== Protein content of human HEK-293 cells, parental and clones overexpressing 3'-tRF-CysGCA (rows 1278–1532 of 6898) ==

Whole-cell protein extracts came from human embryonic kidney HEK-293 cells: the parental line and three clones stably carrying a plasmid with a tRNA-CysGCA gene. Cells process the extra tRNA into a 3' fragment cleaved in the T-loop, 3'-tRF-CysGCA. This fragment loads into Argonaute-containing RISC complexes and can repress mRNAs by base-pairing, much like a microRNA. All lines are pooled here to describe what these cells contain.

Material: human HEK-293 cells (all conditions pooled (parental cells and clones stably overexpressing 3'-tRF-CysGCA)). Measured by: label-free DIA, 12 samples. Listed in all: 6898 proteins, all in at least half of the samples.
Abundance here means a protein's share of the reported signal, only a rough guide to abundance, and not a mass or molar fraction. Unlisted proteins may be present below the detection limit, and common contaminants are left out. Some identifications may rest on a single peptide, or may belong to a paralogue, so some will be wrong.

gene	description	share (ppm)	seen_in
COMT	Catechol O-methyltransferase	130	12/12
SMU1	WD40 repeat-containing protein SMU1	130	12/12
PPP2R2A	Serine/threonine-protein phosphatase 2A 55 kDa regulatory subunit B alpha isoform	130	12/12
ECHS1	Enoyl-CoA hydratase, mitochondrial	130	12/12
SRSF4	Serine/arginine-rich splicing factor 4	130	12/12
COPB2	Coatomer subunit beta'	130	12/12
RPL39/RPL39P5	Large ribosomal subunit protein eL39	130	12/12
GPD2	Glycerol-3-phosphate dehydrogenase, mitochondrial	130	12/12
TDG	G/T mismatch-specific thymine DNA glycosylase	130	12/12
MAP2K1/MAP2K2	Dual specificity mitogen-activated protein kinase kinase 1	130	12/12
CTNNA1	Catenin alpha-1	130	12/12
SLFN11	Schlafen family member 11	130	12/12
PAFAH1B2	Platelet-activating factor acetylhydrolase IB subunit alpha2	130	12/12
POLR2C	DNA-directed RNA polymerase II subunit RPB3	130	12/12
LUC7L2	Putative RNA-binding protein Luc7-like 2	130	12/12
PRPF8	Pre-mRNA-processing-splicing factor 8	130	12/12
SRI	Sorcin	130	12/12
ECI1	Enoyl-CoA delta isomerase 1, mitochondrial	130	12/12
GTPBP1	GTP-binding protein 1	130	12/12
APMAP	Adipocyte plasma membrane-associated protein	130	12/12
DCXR	L-xylulose reductase	130	12/12
TPD52L2	Tumor protein D54	130	12/12
PDAP1	28 kDa heat- and acid-stable phosphoprotein	130	12/12
L2HGDH	L-2-hydroxyglutarate dehydrogenase, mitochondrial	130	12/12
TBCB	Tubulin-folding cofactor B	130	12/12
UNC45A	Protein unc-45 homolog A	130	12/12
TCERG1	Transcription elongation regulator 1	130	12/12
RTN3	Reticulon-3	130	12/12
ME1	NADP-dependent malic enzyme	130	12/12
BCCIP	BRCA2 and CDKN1A-interacting protein	130	12/12
SAP30BP	SAP30-binding protein	130	12/12
ALDH3A2	Aldehyde dehydrogenase family 3 member A2	130	12/12
XRN2	5'-3' exoribonuclease 2	130	12/12
DNAJC8	DnaJ homolog subfamily C member 8	130	12/12
SNX2	Sorting nexin-2	130	12/12
GPRC5A	Retinoic acid-induced protein 3	130	12/12
WDR1	WD repeat-containing protein 1	130	12/12
NDUFB11	NADH dehydrogenase [ubiquinone] 1 beta subcomplex subunit 11, mitochondrial	130	12/12
NCOA5	Nuclear receptor coactivator 5	130	12/12
NANS	N-acetylneuraminate-9-phosphate synthase	130	12/12
SEC11A	Signal peptidase complex catalytic subunit SEC11A	130	12/12
SBDS	Ribosome maturation protein SBDS	130	12/12
IDH2/IDH1	Isocitrate dehydrogenase [NADP], mitochondrial	130	12/12
ADK	Adenosine kinase	130	12/12
ALDH2	Aldehyde dehydrogenase, mitochondrial	130	12/12
SCRN1	Secernin-1	130	12/12
NDUFB6	NADH dehydrogenase [ubiquinone] 1 beta subcomplex subunit 6	130	12/12
RFC5	Replication factor C subunit 5	130	12/12
OCIAD1	OCIA domain-containing protein 1	130	12/12
GNA13	Guanine nucleotide-binding protein subunit alpha-13	130	12/12
ABCF2	ATP-binding cassette sub-family F member 2	130	12/12
PPP6R2	Serine/threonine-protein phosphatase 6 regulatory subunit 2	130	12/12
CSK	Tyrosine-protein kinase CSK	130	12/12
SLIRP	SRA stem-loop-interacting RNA-binding protein, mitochondrial	130	12/12
DNAJC7	DnaJ homolog subfamily C member 7	130	12/12
VTA1	Vacuolar protein sorting-associated protein VTA1 homolog	130	12/12
SF3B4	Splicing factor 3B subunit 4	130	12/12
NIP7	60S ribosome subunit biogenesis protein NIP7 homolog	130	12/12
PAIP1	Polyadenylate-binding protein-interacting protein 1	130	12/12
NDUFA1	NADH dehydrogenase [ubiquinone] 1 alpha subcomplex subunit 1	130	12/12
CA8	Carbonic anhydrase-related protein	130	12/12
AP3B1	AP-3 complex subunit beta-1	130	12/12
PON2	Serum paraoxonase/arylesterase 2	130	12/12
PRKAR1A	cAMP-dependent protein kinase type I-alpha regulatory subunit	130	12/12
LRRFIP1	Leucine-rich repeat flightless-interacting protein 1	130	12/12
NDUFV1	NADH dehydrogenase [ubiquinone] flavoprotein 1, mitochondrial	130	12/12
SEC61A2/SEC61A1	Protein transport protein Sec61 subunit alpha isoform 2	130	12/12
EXOSC3	Exosome complex component RRP40	130	12/12
PI4KA	Phosphatidylinositol 4-kinase alpha	130	12/12
PRDX5	Peroxiredoxin-5, mitochondrial	130	12/12
TBL3	Transducin beta-like protein 3	130	12/12
CAST	Calpastatin	130	12/12
ME2	NAD-dependent malic enzyme, mitochondrial	130	12/12
NCBP1	Nuclear cap-binding protein subunit 1	130	12/12
NDUFAF2	NADH dehydrogenase [ubiquinone] 1 alpha subcomplex assembly factor 2	130	12/12
WDR70	WD repeat-containing protein 70	130	12/12
KLC1/KLC2	Kinesin light chain 1	130	12/12
DRAP1	Dr1-associated corepressor	130	12/12
TUBB4A	Tubulin beta-4A chain	130	12/12
TPM1	Tropomyosin alpha-1 chain	130	12/12
METAP2	Methionine aminopeptidase 2	130	12/12
SRP19	Signal recognition particle 19 kDa protein	130	12/12
UBTF	Nucleolar transcription factor 1	130	12/12
MAVS	Mitochondrial antiviral-signaling protein	130	12/12
ACADM	Medium-chain specific acyl-CoA dehydrogenase, mitochondrial	130	12/12
WDR18	WD repeat-containing protein 18	130	12/12
TBK1	Serine/threonine-protein kinase TBK1	120	12/12
H1-3/H1-4/H1-2	Histone H1.3	120	12/12
NDUFA10	NADH dehydrogenase [ubiquinone] 1 alpha subcomplex subunit 10, mitochondrial	120	12/12
STT3A	Dolichyl-diphosphooligosaccharide--protein glycosyltransferase subunit STT3A	120	12/12
SMC1A	Structural maintenance of chromosomes protein 1A	120	12/12
MRPL58	Large ribosomal subunit protein mL62	120	12/12
LIMA1	LIM domain and actin-binding protein 1	120	12/12
COG4	Conserved oligomeric Golgi complex subunit 4	120	12/12
UGGT1	UDP-glucose:glycoprotein glucosyltransferase 1	120	12/12
PDXP	Chronophin	120	12/12
PGM3	Phosphoacetylglucosamine mutase	120	12/12
SRPRB	Signal recognition particle receptor subunit beta	120	12/12
ZFR	Zinc finger RNA-binding protein	120	12/12
METTL1	tRNA (guanine-N(7)-)-methyltransferase	120	12/12
TYMS	Thymidylate synthase	120	12/12
LSR	Lipolysis-stimulated lipoprotein receptor	120	12/12
NDUFAB1	Acyl carrier protein, mitochondrial	120	12/12
NOP2	28S rRNA (cytosine(4447)-C(5))-methyltransferase	120	12/12
HEXB	Beta-hexosaminidase subunit beta	120	12/12
GSR	Glutathione reductase, mitochondrial	120	12/12
CHAMP1	Chromosome alignment-maintaining phosphoprotein 1	120	12/12
TCEA2/TCEA1	Transcription elongation factor A protein 2	120	12/12
PSPC1	Paraspeckle component 1	120	12/12
SF3B6	Splicing factor 3B subunit 6	120	12/12
CTR9	RNA polymerase-associated protein CTR9 homolog	120	12/12
CHMP2A	Charged multivesicular body protein 2a	120	12/12
RAB1C/RAB1B	Putative Ras-related protein Rab-1C	120	12/12
CUL4B	Cullin-4B	120	12/12
TMEM256	Transmembrane protein 256	120	12/12
MYL1/MYL3	Myosin light chain 1/3, skeletal muscle isoform	120	12/12
STX12	Syntaxin-12	120	12/12
NDUFB8	NADH dehydrogenase [ubiquinone] 1 beta subcomplex subunit 8, mitochondrial	120	12/12
PAFAH1B3	Platelet-activating factor acetylhydrolase IB subunit alpha1	120	12/12
NDC80	Kinetochore protein NDC80 homolog	120	12/12
MTREX	Exosome RNA helicase MTR4	120	12/12
LIG1	DNA ligase 1	120	12/12
MCTS1/MCTS2	Malignant T-cell-amplified sequence 1	120	12/12
FERMT2	Fermitin family homolog 2	120	12/12
DPM1	Dolichol-phosphate mannosyltransferase subunit 1	120	12/12
LUC7L3	Luc7-like protein 3	120	12/12
GSS	Glutathione synthetase	120	12/12
FH	Fumarate hydratase, mitochondrial	120	12/12
GAPVD1	GTPase-activating protein and VPS9 domain-containing protein 1	120	12/12
DDX23	Probable ATP-dependent RNA helicase DDX23	120	12/12
HIBCH	3-hydroxyisobutyryl-CoA hydrolase, mitochondrial	120	12/12
IRGQ	Immunity-related GTPase family Q protein	120	12/12
LBR	Delta(14)-sterol reductase LBR	120	12/12
PRPF6	Pre-mRNA-processing factor 6	120	12/12
AP2M1	AP-2 complex subunit mu	120	12/12
PSMD12	26S proteasome non-ATPase regulatory subunit 12	120	12/12
ENOPH1	Enolase-phosphatase E1	120	12/12
DNM2	Dynamin-2	120	12/12
SCFD1	Sec1 family domain-containing protein 1	120	12/12
MAP2K3	Dual specificity mitogen-activated protein kinase kinase 3	120	12/12
SRP72	Signal recognition particle subunit SRP72	120	12/12
OSGEP	tRNA N6-adenosine threonylcarbamoyltransferase	120	12/12
COPS3	COP9 signalosome complex subunit 3	120	12/12
REEP5	Receptor expression-enhancing protein 5	120	12/12
CAND2/CAND1	Cullin-associated NEDD8-dissociated protein 2	120	12/12
UBE2V2	Ubiquitin-conjugating enzyme E2 variant 2	120	12/12
DR1	Protein Dr1	120	12/12
SARS2	Serine--tRNA ligase, mitochondrial	120	12/12
SULT1A1/SULT1A2	Sulfotransferase 1A1	120	12/12
SLC25A24	Mitochondrial adenyl nucleotide antiporter SLC25A24	120	12/12
VAMP8	Vesicle-associated membrane protein 8	120	12/12
SH3GL1	Endophilin-A2	120	12/12
RBM25	RNA-binding protein 25	120	12/12
ATP6V1E2/ATP6V1E1	V-type proton ATPase subunit E 2	120	12/12
SMIM12	Small integral membrane protein 12	120	12/12
SACS	Sacsin	120	12/12
SMC4	Structural maintenance of chromosomes protein 4	120	12/12
STAT3	Signal transducer and activator of transcription 3	120	12/12
CSTF2T	Cleavage stimulation factor subunit 2 tau variant	120	12/12
IGF2R	Cation-independent mannose-6-phosphate receptor	120	12/12
MYO1D	Unconventional myosin-Id	120	12/12
PEF1	Peflin	120	12/12
MRPL39	Large ribosomal subunit protein mL39	120	12/12
RAB13/RAB10	Ras-related protein Rab-13	120	12/12
CUX1	Homeobox protein cut-like 1	120	12/12
HGS	Hepatocyte growth factor-regulated tyrosine kinase substrate	120	12/12
PFDN5	Prefoldin subunit 5	120	12/12
COX7A2	Cytochrome c oxidase subunit 7A2, mitochondrial	120	12/12
DDX24	ATP-dependent RNA helicase DDX24	120	12/12
UGP2	UTP--glucose-1-phosphate uridylyltransferase	120	12/12
NOP58	Nucleolar protein 58	120	12/12
EML4	Echinoderm microtubule-associated protein-like 4	120	12/12
ATP5ME	ATP synthase F(0) complex subunit e, mitochondrial	120	12/12
HDAC3/HDAC1/HDAC2	Histone deacetylase 3	120	12/12
TIMM44	Mitochondrial import inner membrane translocase subunit TIM44	120	12/12
SRSF5	Serine/arginine-rich splicing factor 5	120	12/12
MACROH2A1/MACROH2A2	Core histone macro-H2A.1	120	12/12
LARP4B	La-related protein 4B	120	12/12
ARPC1B	Actin-related protein 2/3 complex subunit 1B	120	12/12
MRPS18B	Small ribosomal subunit protein mS40	120	12/12
GSTM3	Glutathione S-transferase Mu 3	120	12/12
GYS1	Glycogen [starch] synthase, muscle	120	12/12
SART3	Spliceosome associated factor 3, U4/U6 recycling protein	120	12/12
COPS4	COP9 signalosome complex subunit 4	120	12/12
SKIC2	Superkiller complex protein 2	120	12/12
PPIL1	Peptidyl-prolyl cis-trans isomerase-like 1	120	12/12
NRDC	Nardilysin	120	12/12
STXBP2	Syntaxin-binding protein 2	120	12/12
ARHGAP35	Rho GTPase-activating protein 35	120	12/12
NUMA1	Nuclear mitotic apparatus protein 1	120	12/12
EIF5B	Eukaryotic translation initiation factor 5B	120	12/12
TMED5	Transmembrane emp24 domain-containing protein 5	120	12/12
ATP6V0D1	V-type proton ATPase subunit d 1	120	12/12
UQCRQ	Cytochrome b-c1 complex subunit 8	120	12/12
LSM14A	Protein LSM14 homolog A	120	12/12
GMPPB	Mannose-1-phosphate guanylyltransferase catalytic subunit beta	120	12/12
KIN	DNA/RNA-binding protein KIN17	120	12/12
NFS1	Cysteine desulfurase	120	12/12
PGM2	Phosphopentomutase	120	12/12
BRD4	Bromodomain-containing protein 4	120	12/12
COPS2	COP9 signalosome complex subunit 2	120	12/12
SMAP	Small acidic protein	120	12/12
PTPA	Serine/threonine-protein phosphatase 2A activator	120	12/12
RAB8A	Ras-related protein Rab-8A	120	12/12
SPCS3	Signal peptidase complex subunit 3	110	12/12
NCSTN	Nicastrin	110	12/12
ITM2C	Integral membrane protein 2C	110	12/12
ZC3H7B	Zinc finger CCCH domain-containing protein 7B	110	12/12
FAM98C	Protein FAM98C	110	12/12
SORD	Sorbitol dehydrogenase	110	12/12
DSG2	Desmoglein-2	110	12/12
FXR2	RNA-binding protein FXR2	110	12/12
ENO2	Gamma-enolase	110	12/12
GNS	N-acetylglucosamine-6-sulfatase	110	12/12
CTSB	Cathepsin B	110	12/12
WDR11	WD repeat-containing protein 11	110	12/12
TUBGCP4	Gamma-tubulin complex component 4	110	12/12
CCDC134	Coiled-coil domain-containing protein 134	110	12/12
ISOC2	Isochorismatase domain-containing protein 2	110	12/12
SNRPB2	U2 small nuclear ribonucleoprotein B''	110	12/12
MOB4	MOB-like protein phocein	110	12/12
HMGN1	Non-histone chromosomal protein HMG-14	110	12/12
HSDL2	Hydroxysteroid dehydrogenase-like protein 2	110	12/12
ARPC5	Actin-related protein 2/3 complex subunit 5	110	12/12
STAU1	Double-stranded RNA-binding protein Staufen homolog 1	110	12/12
NUDT5	ADP-sugar pyrophosphatase	110	12/12
ATP6V0A1	V-type proton ATPase 116 kDa subunit a 1	110	12/12
PTBP3	Polypyrimidine tract-binding protein 3	110	12/12
RRBP1	Ribosome-binding protein 1	110	12/12
NEK9	Serine/threonine-protein kinase Nek9	110	12/12
GNAS	Guanine nucleotide-binding protein G(s) subunit alpha isoforms XLas	110	12/12
GPHN	Gephyrin	110	12/12
USP39	Ubiquitin carboxyl-terminal hydrolase 39	110	12/12
PYGB	Glycogen phosphorylase, brain form	110	12/12
HSPA4L	Heat shock 70 kDa protein 4L	110	12/12
TIMM23/TIMM23B	Mitochondrial import inner membrane translocase subunit Tim23	110	12/12
RER1	Protein RER1	110	12/12
TPR	Nucleoprotein TPR	110	12/12
RANBP6/IPO5	Ran-binding protein 6	110	12/12
CDC42BPB	Serine/threonine-protein kinase MRCK beta	110	12/12
PTTG1IP	Pituitary tumor-transforming gene 1 protein-interacting protein	110	12/12
EXOSC10	Exosome complex component 10	110	12/12
PRPS1	Ribose-phosphate pyrophosphokinase 1	110	12/12
QRSL1	Glutamyl-tRNA(Gln) amidotransferase subunit A, mitochondrial	110	12/12
COASY	Bifunctional coenzyme A synthase	110	12/12
UTP18	U3 small nucleolar RNA-associated protein 18 homolog	110	12/12
SNRNP40	U5 small nuclear ribonucleoprotein 40 kDa protein	110	12/12
ZNF638	Zinc finger protein 638	110	12/12
TP53BP1	TP53-binding protein 1	110	12/12
PDHB	Pyruvate dehydrogenase E1 component subunit beta, mitochondrial	110	12/12
SPRYD4	SPRY domain-containing protein 4	110	12/12
NDUFC2	NADH dehydrogenase [ubiquinone] 1 subunit C2	110	12/12
WDR75	WD repeat-containing protein 75	110	12/12
PPP1R10	Serine/threonine-protein phosphatase 1 regulatory subunit 10	110	12/12
H1-5	Histone H1.5	110	11/12